# Rattus norvegicus Urinary protein 2 (Rup2l1)

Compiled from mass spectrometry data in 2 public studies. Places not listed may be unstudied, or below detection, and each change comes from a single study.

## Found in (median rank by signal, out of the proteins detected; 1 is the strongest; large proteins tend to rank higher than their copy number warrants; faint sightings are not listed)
- urine — #21 of 1900 (1 study)
- liver — #2500 of 3700 (1 study)

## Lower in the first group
- low-dose disulfiram vs control diet, in liver of adult male Sprague-Dawley rats fed a standard diet: 1.5x (n=8)
- high-dose disulfiram vs control diet, in liver of adult male Sprague-Dawley rats fed a standard diet: 1.9x (n=8)